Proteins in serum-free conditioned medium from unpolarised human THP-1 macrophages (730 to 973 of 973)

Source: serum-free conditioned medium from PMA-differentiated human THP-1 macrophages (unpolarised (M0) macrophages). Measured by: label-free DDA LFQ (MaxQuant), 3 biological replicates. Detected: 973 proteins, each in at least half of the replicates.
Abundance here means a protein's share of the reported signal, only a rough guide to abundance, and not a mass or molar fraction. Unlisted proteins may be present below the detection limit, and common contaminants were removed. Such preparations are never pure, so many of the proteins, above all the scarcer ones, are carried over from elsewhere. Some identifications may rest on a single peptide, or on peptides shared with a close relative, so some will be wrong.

rank	gene	protein id	protein	share (ppm)	detected in	known location
730	ZNF207	O43670	BUB3-interacting and GLEBS motif-containing protein ZNF207	100	3/3	nucleus and chromosome
731	PDLIM1	O00151	PDZ and LIM domain protein 1	100	3/3	cytoplasm and cytoskeleton
732	DNM2/DNM1	P50570	Dynamin-2	100	2/3	cytoplasm and cytoskeleton
733	PRPF19	Q9UMS4	Pre-mRNA-processing factor 19	100	3/3	nucleus and nucleoplasm
734	CAMK2D	Q13557	Calcium/calmodulin-dependent protein kinase type II subunit delta	100	2/3	cell membrane and sarcolemma
735	ATP2A2	P16615	Sarcoplasmic/endoplasmic reticulum calcium ATPase 2	100	3/3	endoplasmic reticulum and sarcoplasmic reticulum membrane
736	GPS1	Q13098	COP9 signalosome complex subunit 1	100	3/3	cytoplasm and nucleus
737	PGLS	O95336	6-phosphogluconolactonase	100	3/3	cytoplasm
738	AP1M1	Q9BXS5	AP-1 complex subunit mu-1	100	3/3	Golgi and cytoplasmic vesicle
739	ACO2	Q99798	Aconitate hydratase, mitochondrial	100	3/3	mitochondrion
740	CACYBP	Q9HB71	Calcyclin-binding protein	100	3/3	nucleus and cytoplasm
741	IRGQ	Q8WZA9	Immunity-related GTPase family Q protein	100	3/3	lysosome and cytoplasmic vesicle
742	SNX6	Q9UNH7	Sorting nexin-6	99	3/3	early endosome and early endosome membrane
743	HP1BP3	Q5SSJ5	Heterochromatin protein 1-binding protein 3	99	2/3	nucleus and chromosome
744	SRPRB	Q9Y5M8	Signal recognition particle receptor subunit beta	99	3/3	endoplasmic reticulum
745	CHMP4B	Q9H444	Charged multivesicular body protein 4b	99	2/3	cytoplasm and cytosol
746	NIBAN2	Q96TA1	Protein Niban 2	97	3/3	cytoplasm and cytosol
747	SHMT2	P34897	Serine hydroxymethyltransferase, mitochondrial	96	3/3	mitochondrion and cytoplasm
748	RANGAP1	P46060	Ran GTPase-activating protein 1	95	2/3	cytoplasm and nucleus
749	GOT1	P17174	Aspartate aminotransferase, cytoplasmic	95	3/3	cytoplasm
750	SFXN3	Q9BWM7	Sideroflexin-3	95	2/3	mitochondrion
751	THOP1	P52888	Thimet oligopeptidase	94	3/3	cytoplasm
752	UBE2K	P61086	Ubiquitin-conjugating enzyme E2 K	94	3/3	cytoplasm
753	NCKAP1L	P55160	Nck-associated protein 1-like	94	2/3	cell membrane and cytoplasm
754	UBE2V2	Q15819	Ubiquitin-conjugating enzyme E2 variant 2	93	3/3	
755	PITPNB	P48739	Phosphatidylinositol transfer protein beta isoform	93	3/3	Golgi and endoplasmic reticulum
756	NRP1	O14786	Neuropilin-1	92	2/3	secreted and mitochondrion
757	PSMD12	O00232	26S proteasome non-ATPase regulatory subunit 12	92	2/3	
758	LPL	P06858	Lipoprotein lipase	92	3/3	cell membrane and secreted
759	RPL27A	P46776	Large ribosomal subunit protein uL15	92	2/3	cytoplasm
760	TRAP1	Q12931	Heat shock protein 75 kDa, mitochondrial	92	3/3	mitochondrion
761	MYO6	Q9UM54	Unconventional myosin-VI	92	3/3	Golgi and nucleus
762	TARDBP	Q13148	TAR DNA-binding protein 43	91	2/3	nucleus and cytoplasm
763	SDHA	P31040	Succinate dehydrogenase [ubiquinone] flavoprotein subunit, mitochondrial	91	2/3	mitochondrion
764	CNP	P09543	2',3'-cyclic-nucleotide 3'-phosphodiesterase	89	2/3	membrane and melanosome
765	AARS1	P49588	Alanine--tRNA ligase, cytoplasmic	89	2/3	cytoplasm and nucleus
766	APMAP	Q9HDC9	Adipocyte plasma membrane-associated protein	89	3/3	membrane
767	VAT1	Q99536	Synaptic vesicle membrane protein VAT-1 homolog	88	3/3	cytoplasm and mitochondrion
768	AIP	O00170	AH receptor-interacting protein	88	2/3	cytoplasm
769	PSMD14	O00487	26S proteasome non-ATPase regulatory subunit 14	88	2/3	
770	BZW1	Q7L1Q6	eIF5-mimic protein 2	88	3/3	
771	NUDCD1	Q96RS6	NudC domain-containing protein 1	88	3/3	cytoplasm and nucleus
772	CFP	P27918	Properdin	87	2/3	secreted
773	ERP44	Q9BS26	Endoplasmic reticulum resident protein 44	86	2/3	endoplasmic reticulum
774	GRPEL1	Q9HAV7	GrpE protein homolog 1, mitochondrial	86	2/3	mitochondrion
775	TOMM20	Q15388	Mitochondrial import receptor subunit TOM20 homolog	85	3/3	mitochondrion
776	SACM1L	Q9NTJ5	Phosphatidylinositol-3-phosphatase SAC1	85	3/3	endoplasmic reticulum and Golgi
777	XPO1	O14980	Exportin-1	85	3/3	cytoplasm and nucleus
778	SFXN1	Q9H9B4	Sideroflexin-1	85	3/3	mitochondrion
779	SEPTIN9	Q9UHD8	Septin-9	84	3/3	cytoplasm and cytoskeleton
780	DOCK10	Q96BY6	Dedicator of cytokinesis protein 10	84	3/3	nucleus and cytoplasm
781	NONO	Q15233	Non-POU domain-containing octamer-binding protein	84	2/3	nucleus and nucleolus
782	GYG1	P46976	Glycogenin-1	84	3/3	cytoplasm and nucleus
783	PSMD11	O00231	26S proteasome non-ATPase regulatory subunit 11	83	3/3	nucleus and cytoplasm
784	APRT	P07741	Adenine phosphoribosyltransferase	83	3/3	cytoplasm
785	RBX1	P62877	E3 ubiquitin-protein ligase RBX1	83	2/3	cytoplasm and nucleus
786	SEC24C	P53992	Protein transport protein Sec24C	83	3/3	cytoplasmic vesicle and copii-coated vesicle membrane
787	RPA1	P27694	Replication protein A 70 kDa DNA-binding subunit	83	3/3	nucleus and pml body
788	SSRP1	Q08945	FACT complex subunit SSRP1	83	3/3	nucleus and nucleolus
789	STAT1	P42224	Signal transducer and activator of transcription 1-alpha/beta	82	2/3	cytoplasm and nucleus
790	CYFIP1/CYFIP2	Q7L576	Cytoplasmic FMR1-interacting protein 1	82	3/3	cytoplasm and perinuclear region
791	TOR1AIP1	Q5JTV8	Torsin-1A-interacting protein 1	82	2/3	nucleus
792	PFKL	P17858	ATP-dependent 6-phosphofructokinase, liver type	82	2/3	cytoplasm
793	UGGT1	Q9NYU2	UDP-glucose:glycoprotein glucosyltransferase 1	82	3/3	endoplasmic reticulum
794	LARS1	Q9P2J5	Leucine--tRNA ligase, cytoplasmic	81	2/3	cytoplasm
795	RAP1A	P62834	Ras-related protein Rap-1A	81	3/3	cell membrane and cytoplasm
796	ACTA2/ACTG2/ACTC1/…	P62736	Actin, aortic smooth muscle	81	3/3	cytoplasm and cytoskeleton
797	CAPN1	P07384	Calpain-1 catalytic subunit	80	3/3	cytoplasm and cell membrane
798	SF3B3	Q15393	Splicing factor 3B subunit 3	80	3/3	nucleus
799	FDPS	P14324	Farnesyl pyrophosphate synthase	80	3/3	cytoplasm
800	ELOC	Q15369	Elongin-C	79	3/3	nucleus
801	KCNAB2	Q13303	Voltage-gated potassium channel subunit beta-2	78	3/3	cytoplasm and membrane
802	SSR4	P51571	Translocon-associated protein subunit delta	78	3/3	endoplasmic reticulum
803	ACADM	P11310	Medium-chain specific acyl-CoA dehydrogenase, mitochondrial	78	2/3	mitochondrion
804	CPSF6	Q16630	Cleavage and polyadenylation specificity factor subunit 6	78	3/3	nucleus and nucleoplasm
805	SF3A1	Q15459	Splicing factor 3A subunit 1	77	2/3	nucleus
806	GATD3	P0DPI2	Glutamine amidotransferase-like class 1 domain-containing protein 3, mitochondrial	77	2/3	mitochondrion
807	PEPD	P12955	Xaa-Pro dipeptidase	77	3/3	
808	AP3B1	O00203	AP-3 complex subunit beta-1	77	2/3	cytoplasmic vesicle and clathrin-coated vesicle membrane
809	DUT	P33316	Deoxyuridine 5'-triphosphate nucleotidohydrolase, mitochondrial	76	3/3	nucleus and mitochondrion
810	TMEM33	P57088	Transmembrane protein 33	76	2/3	endoplasmic reticulum and melanosome
811	PDHB	P11177	Pyruvate dehydrogenase E1 component subunit beta, mitochondrial	76	3/3	mitochondrion
812	RAB21	Q9UL25	Ras-related protein Rab-21	76	2/3	endoplasmic reticulum and Golgi
813	NUDT5	Q9UKK9	ADP-sugar pyrophosphatase	76	3/3	nucleus
814	BZW2	Q9Y6E2	eIF5-mimic protein 1	76	3/3	cytoplasm
815	NSF	P46459	Vesicle-fusing ATPase	75	3/3	cytoplasm
816	ACP1	P24666	Low molecular weight phosphotyrosine protein phosphatase	75	3/3	cytoplasm
817	BROX	Q5VW32	BRO1 domain-containing protein BROX	75	3/3	nucleus
818	RAB2A/RAB2B	P61019	Ras-related protein Rab-2A	75	2/3	endoplasmic reticulum and melanosome
819	IPO7	O95373	Importin-7	74	3/3	cytoplasm and nucleus
820	BIN1	O00499	Myc box-dependent-interacting protein 1	74	2/3	nucleus and cytoplasm
821	RAP1GDS1	P52306	Rap1 GTPase-GDP dissociation stimulator 1	74	3/3	cytoplasm and cytosol
822	ORM1	P02763	Alpha-1-acid glycoprotein 1	74	3/3	secreted
823	CLINT1	Q14677	Clathrin interactor 1	74	2/3	cytoplasm and perinuclear region
824	DDX1	Q92499	ATP-dependent RNA helicase DDX1	74	3/3	nucleus and cytoplasm
825	ATP6V1H	Q9UI12	V-type proton ATPase subunit H	73	3/3	cytoplasmic vesicle and clathrin-coated vesicle membrane
826	PLEK	P08567	Pleckstrin	72	3/3	
827	ADPRS	Q9NX46	ADP-ribosylhydrolase ARH3	72	2/3	nucleus and cytoplasm
828	EIF2B1	Q14232	Translation initiation factor eIF2B subunit alpha	72	3/3	cytoplasm and cytosol
829	MMP13	P45452	Collagenase 3	71	3/3	secreted and extracellular space
830	ADAM10	O14672	Disintegrin and metalloproteinase domain-containing protein 10	71	3/3	cell membrane and Golgi
831	MVP	Q14764	Major vault protein	71	3/3	cytoplasm and nucleus
832	SF3B1	O75533	Splicing factor 3B subunit 1	71	3/3	nucleus
833	PGP	A6NDG6	Glycerol-3-phosphate phosphatase	69	3/3	
834	PRKAR1A	P10644	cAMP-dependent protein kinase type I-alpha regulatory subunit	69	3/3	cell membrane
835	HPCAL1	P37235	Hippocalcin-like protein 1	69	3/3	membrane
836	ARRB1	P49407	Beta-arrestin-1	69	2/3	cytoplasm and nucleus
837	OSBP	P22059	Oxysterol-binding protein 1	69	2/3	cytoplasm and cytosol
838	LONP1	P36776	Lon protease homolog, mitochondrial	69	2/3	mitochondrion
839	NAP1L1	P55209	Nucleosome assembly protein 1-like 1	68	3/3	nucleus and melanosome
840	CPT1A	P50416	Carnitine O-palmitoyltransferase 1, liver isoform	68	2/3	mitochondrion
841	MCM6	Q14566	DNA replication licensing factor MCM6	68	2/3	nucleus and chromosome
842	ATP5MF	P56134	ATP synthase F(0) complex subunit f, mitochondrial	68	3/3	mitochondrion
843	DNAJA1	P31689	DnaJ homolog subfamily A member 1	67	2/3	membrane and cytoplasm
844	PAIP1	Q9H074	Polyadenylate-binding protein-interacting protein 1	67	3/3	cytoplasm
845	SNRNP200	O75643	U5 small nuclear ribonucleoprotein 200 kDa helicase	67	3/3	nucleus
846	CNPY3	Q9BT09	Protein canopy homolog 3	67	2/3	endoplasmic reticulum
847	AP3D1	O14617	AP-3 complex subunit delta-1	67	2/3	cytoplasm and Golgi
848	RDX	P35241	Radixin	66	2/3	cell membrane and cytoplasm
849	ARHGAP25	P42331	Rho GTPase-activating protein 25	66	3/3	
850	TPR	P12270	Nucleoprotein TPR	66	3/3	nucleus and nuclear pore complex
851	RPS19	P39019	Small ribosomal subunit protein eS19	66	2/3	cytoplasm and nucleus
852	ATP5PD	O75947	ATP synthase peripheral stalk subunit d, mitochondrial	66	2/3	mitochondrion
853	VBP1	P61758	Prefoldin subunit 3	66	2/3	cytoplasm and nucleus
854	DDX5	P17844	Probable ATP-dependent RNA helicase DDX5	66	2/3	nucleus and nucleolus
855	SRSF2	Q01130	Serine/arginine-rich splicing factor 2	65	3/3	nucleus and nucleoplasm
856	ME2	P23368	NAD-dependent malic enzyme, mitochondrial	65	2/3	mitochondrion
857	ATP5MK	Q96IX5	ATP synthase F(0) complex subunit k, mitochondrial	65	2/3	mitochondrion
858	PFDN1	O60925	Prefoldin subunit 1	64	2/3	
859	FARSA	Q9Y285	Phenylalanine--tRNA ligase alpha subunit	63	3/3	cytoplasm
860	EIF6	P56537	Eukaryotic translation initiation factor 6	63	2/3	cytoplasm and nucleus
861	SNRPA1	P09661	U2 small nuclear ribonucleoprotein A'	63	3/3	nucleus
862	C3	P01024	Complement C3	62	3/3	secreted and cell surface
863	CYC1	P08574	Cytochrome c1, heme protein, mitochondrial	62	2/3	mitochondrion
864	UBAP2L	Q14157	Ubiquitin-associated protein 2-like	61	2/3	nucleus and chromosome
865	GLS	O94925	Glutaminase kidney isoform, mitochondrial	60	2/3	mitochondrion and cytoplasm
866	MCM2	P49736	DNA replication licensing factor MCM2	60	2/3	nucleus and chromosome
867	MYOF	Q9NZM1	Myoferlin	59	2/3	cell membrane and nucleus
868	S100A8	P05109	Protein S100-A8	58	2/3	secreted and cytoplasm
869	AGPS	O00116	Alkyldihydroxyacetonephosphate synthase, peroxisomal	57	2/3	peroxisome
870	PYGL	P06737	Glycogen phosphorylase, liver form	57	2/3	cytoplasm and cytosol
871	CSDE1	O75534	Cold shock domain-containing protein E1	57	2/3	cytoplasm and stress granule
872	AP1B1	Q10567	AP-1 complex subunit beta-1	56	3/3	Golgi and cytoplasmic vesicle
873	ALDOB	P05062	Fructose-bisphosphate aldolase B	56	2/3	cytoplasm and cytosol
874	ANXA7	P20073	Annexin A7	56	2/3	
875	SGTA	O43765	Small glutamine-rich tetratricopeptide repeat-containing protein alpha	56	2/3	cytoplasm and nucleus
876	PLXNB2	O15031	Plexin-B2	55	2/3	cell membrane
877	DLST	P36957	Dihydrolipoyllysine-residue succinyltransferase component of 2-oxoglutarate dehydrogenase complex, mitochondrial	55	2/3	mitochondrion and nucleus
878	GRB2	P62993	Growth factor receptor-bound protein 2	55	3/3	nucleus and cytoplasm
879	HSD17B10	Q99714	3-hydroxyacyl-CoA dehydrogenase type-2	54	3/3	mitochondrion
880	LEMD2	Q8NC56	LEM domain-containing protein 2	54	2/3	nucleus and cytoplasm
881	TNS3	Q68CZ2	Tensin-3	54	2/3	cell junction and focal adhesion
882	SAFB	Q15424	Scaffold attachment factor B1	54	3/3	nucleus
883	ICAM1	P05362	Intercellular adhesion molecule 1	54	3/3	membrane
884	UGDH	O60701	UDP-glucose 6-dehydrogenase	53	2/3	
885	HNRNPR	O43390	Heterogeneous nuclear ribonucleoprotein R	53	2/3	nucleus and microsome
886	IARS2	Q9NSE4	Isoleucine--tRNA ligase, mitochondrial	53	2/3	mitochondrion
887	TMSB10	P63313	Thymosin beta-10	53	2/3	cytoplasm and cytoskeleton
888	AP2M1	Q96CW1	AP-2 complex subunit mu	53	3/3	cell membrane and membrane
889	GFPT1	Q06210	Glutamine--fructose-6-phosphate aminotransferase [isomerizing] 1	52	2/3	
890	SHTN1	A0MZ66	Shootin-1	52	2/3	perikaryon and cell projection
891	DNAJC7	Q99615	DnaJ homolog subfamily C member 7	52	3/3	cytoplasm and nucleus
892	SMARCA5	O60264	SWI/SNF-related matrix-associated actin-dependent regulator of chromatin subfamily A member 5	52	2/3	nucleus and chromosome
893	NADK2	Q4G0N4	NAD kinase 2, mitochondrial	51	2/3	mitochondrion
894	SIL1	Q9H173	Nucleotide exchange factor SIL1	51	3/3	endoplasmic reticulum
895	SOD2	P04179	Superoxide dismutase [Mn], mitochondrial	51	2/3	mitochondrion
896	ATP6AP2	O75787	Renin receptor	51	2/3	endoplasmic reticulum and lysosome
897	ABCE1	P61221	ATP-binding cassette sub-family E member 1	51	2/3	cytoplasm and mitochondrion
898	DNM1L	O00429	Dynamin-1-like protein	50	3/3	cytoplasm and cytosol
899	SMC3	Q9UQE7	Structural maintenance of chromosomes protein 3	50	2/3	nucleus and chromosome
900	SBDS	Q9Y3A5	Ribosome maturation protein SBDS	49	2/3	cytoplasm and nucleus
901	RTCB	Q9Y3I0	RNA-splicing ligase RtcB homolog	49	2/3	nucleus and cytoplasm
902	EHD1/EHD3	Q9H4M9	EH domain-containing protein 1	49	2/3	recycling endosome membrane and early endosome membrane
903	STK26/STK25	Q9P289	Serine/threonine-protein kinase 26	48	3/3	cytoplasm and Golgi
904	ACSL3	O95573	Fatty acid CoA ligase Acsl3	48	3/3	mitochondrion and peroxisome
905	PSMC1	P62191	26S proteasome regulatory subunit 4	48	2/3	cytoplasm and nucleus
906	MRPL12	P52815	Large ribosomal subunit protein bL12m	47	3/3	mitochondrion
907	PDAP1	Q13442	28 kDa heat- and acid-stable phosphoprotein	47	3/3	
908	SCARB2	Q14108	Lysosome membrane protein 2	47	2/3	lysosome
909	MAT2B	Q9NZL9	Methionine adenosyltransferase 2 subunit beta	47	3/3	
910	PTPN7	P35236	Tyrosine-protein phosphatase non-receptor type 7	46	3/3	cytoplasm and cytoskeleton
911	UBE2M	P61081	NEDD8-conjugating enzyme Ubc12	46	2/3	
912	PLOD1	Q02809	Procollagen-lysine,2-oxoglutarate 5-dioxygenase 1	46	3/3	rough endoplasmic reticulum membrane
913	HCLS1	P14317	Hematopoietic lineage cell-specific protein	46	2/3	membrane and cytoplasm
914	NCBP1	Q09161	Nuclear cap-binding protein subunit 1	45	3/3	nucleus and cytoplasm
915	DDX3X	O00571	ATP-dependent RNA helicase DDX3X	44	2/3	cell membrane and nucleus
916	NAE1	Q13564	NEDD8-activating enzyme E1 regulatory subunit	44	3/3	cell membrane
917	SMC1A	Q14683	Structural maintenance of chromosomes protein 1A	44	2/3	nucleus and chromosome
918	STX7	O15400	Syntaxin-7	44	2/3	early endosome membrane
919	ARHGEF2	Q92974	Rho guanine nucleotide exchange factor 2	43	2/3	cytoplasm and cytoskeleton
920	SUCLA2	Q9P2R7	Succinate--CoA ligase [ADP-forming] subunit beta, mitochondrial	43	2/3	mitochondrion
921	PABPN1	Q86U42	Polyadenylate-binding protein 2	42	2/3	nucleus and cytoplasm
922	NEU1	Q99519	Sialidase-1	41	2/3	lysosome and cell membrane
923	AHCYL1	O43865	S-adenosylhomocysteine hydrolase-like protein 1	41	2/3	endoplasmic reticulum and cytoplasm
924	PGRMC2	O15173	Membrane-associated progesterone receptor component 2	41	2/3	membrane and nucleus
925	EIF3G	O75821	Eukaryotic translation initiation factor 3 subunit G	40	2/3	cytoplasm and nucleus
926	COX7A2	P14406	Cytochrome c oxidase subunit 7A2, mitochondrial	40	2/3	mitochondrion
927	IDE	P14735	Insulin-degrading enzyme	40	3/3	cytoplasm and cytosol
928	CELF2	O95319	CUGBP Elav-like family member 2	40	2/3	nucleus and cytoplasm
929	MAPK1	P28482	Mitogen-activated protein kinase 1	39	2/3	cytoplasm and cytoskeleton
930	NR3C1	P04150	Glucocorticoid receptor	39	2/3	cytoplasm and nucleus
931	RDH11	Q8TC12	Retinol dehydrogenase 11	38	2/3	endoplasmic reticulum
932	NAMPT	P43490	Nicotinamide phosphoribosyltransferase	38	2/3	nucleus and cytoplasm
933	CDKN2AIP	Q9NXV6	CDKN2A-interacting protein	38	3/3	nucleus and nucleoplasm
934	ACSL4	O60488	Long-chain-fatty-acid--CoA ligase 4	37	3/3	mitochondrion and peroxisome
935	NANS	Q9NR45	N-acetylneuraminate-9-phosphate synthase	37	3/3	
936	PCYT1A/PCYT1B	P49585	Choline-phosphate cytidylyltransferase A	36	2/3	cytoplasm and cytosol
937	MCM5	P33992	DNA replication licensing factor MCM5	35	2/3	nucleus and chromosome
938	IGF2R	P11717	Cation-independent mannose-6-phosphate receptor	35	2/3	Golgi and endosome membrane
939	AP2A1	O95782	AP-2 complex subunit alpha-1	35	2/3	cell membrane and membrane
940	POLR2G	P62487	DNA-directed RNA polymerase II subunit RPB7	35	3/3	nucleus
941	ACAA2	P42765	3-ketoacyl-CoA thiolase, mitochondrial	35	2/3	mitochondrion
942	CKB	P12277	Creatine kinase B-type	35	3/3	cytoplasm and cytosol
943	RPS23	P62266	Small ribosomal subunit protein uS12	35	3/3	cytoplasm and cytosol
944	AMPD3	Q01432	AMP deaminase 3	33	2/3	
945	RABGAP1L	Q5R372	Rab GTPase-activating protein 1-like	33	2/3	cytoplasmic vesicle and early endosome
946	HNRNPH3	P31942	Heterogeneous nuclear ribonucleoprotein H3	31	2/3	nucleus
947	MYO1G	B0I1T2	Unconventional myosin-Ig	30	2/3	cell membrane and cell projection
948	NRDC	O43847	Nardilysin	30	2/3	mitochondrion and cell projection
949	C4B/C4A	P0C0L5	Complement C4-B	30	3/3	secreted and synapse
950	NUP93	Q8N1F7	Nuclear pore complex protein Nup93	30	2/3	nucleus and nuclear pore complex
951	PCNA	P12004	Proliferating cell nuclear antigen	29	2/3	nucleus
952	TMT1A	Q9H8H3	Thiol S-methyltransferase TMT1A	29	2/3	lipid droplet and endoplasmic reticulum
953	SEPTIN6	Q14141	Septin-6	27	2/3	cytoplasm and cytoskeleton
954	COA3	Q9Y2R0	Cytochrome c oxidase assembly factor 3 homolog, mitochondrial	27	2/3	mitochondrion
955	NDUFS4	O43181	NADH dehydrogenase [ubiquinone] iron-sulfur protein 4, mitochondrial	26	2/3	mitochondrion
956	FLII	Q13045	Protein flightless-1 homolog	26	2/3	nucleus and cytoplasm
957	PDHA1	P08559	Pyruvate dehydrogenase E1 component subunit alpha, somatic form, mitochondrial	26	2/3	mitochondrion
958	PPM1B/PPM1A	O75688	Protein phosphatase 1B	26	2/3	cytoplasm and cytosol
959	LMAN1	P49257	Protein ERGIC-53	26	2/3	endoplasmic reticulum and Golgi
960	AGT	P01019	Angiotensinogen	25	2/3	secreted
961	TOP2B	Q02880	DNA topoisomerase 2-beta	24	2/3	nucleus and nucleolus
962	EIF3M	Q7L2H7	Eukaryotic translation initiation factor 3 subunit M	24	3/3	cytoplasm
963	CYB5B	O43169	Cytochrome b5 type B	23	2/3	mitochondrion
964	DNPEP	Q9ULA0	Aspartyl aminopeptidase	22	2/3	cytoplasm
965	SCCPDH	Q8NBX0	Saccharopine dehydrogenase-like oxidoreductase	21	2/3	
966	CALB1/CALB2	P05937	Calbindin	20	2/3	
967	RASA1	P20936	Ras GTPase-activating protein 1	20	2/3	cytoplasm
968	PC	P11498	Pyruvate carboxylase, mitochondrial	18	2/3	mitochondrion
969	SERPINE2	P07093	Glia-derived nexin	17	2/3	secreted and extracellular space
970	CPS1	P31327	Carbamoyl-phosphate synthase [ammonia], mitochondrial	17	3/3	mitochondrion and nucleus
971	H1-10	Q92522	Histone H1.10	14	2/3	nucleus and chromosome
972	NCK1	P16333	SH2/SH3 adapter protein NCK1	12	2/3	cytoplasm and endoplasmic reticulum
973	U2AF2	P26368	Splicing factor U2AF 65 kDa subunit	12	2/3	nucleus